== Oryza sativa LOC_Os11g01300 Os11g0104050 protein ==

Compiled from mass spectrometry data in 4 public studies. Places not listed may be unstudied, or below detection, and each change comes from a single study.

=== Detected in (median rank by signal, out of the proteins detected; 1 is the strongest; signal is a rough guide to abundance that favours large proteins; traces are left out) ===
anther [no. 1200 of 2000 (1 study)]
leaf [no. 1800 of 3800 (2 studies, 440 to 3100)]
shoot (Oryza sativa with Rhizoctonia solani) [no. 2000 of 4300 (1 study)]
shoot [no. 2400 of 4300 (1 study)]

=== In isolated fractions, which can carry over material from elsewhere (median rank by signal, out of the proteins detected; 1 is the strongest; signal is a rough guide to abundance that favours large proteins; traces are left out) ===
shoot, extracellular vesicles (Oryza sativa with Rhizoctonia solani) [no. 540 of 3300 (1 study)]
shoot, extracellular vesicles [no. 810 of 3900 (1 study)]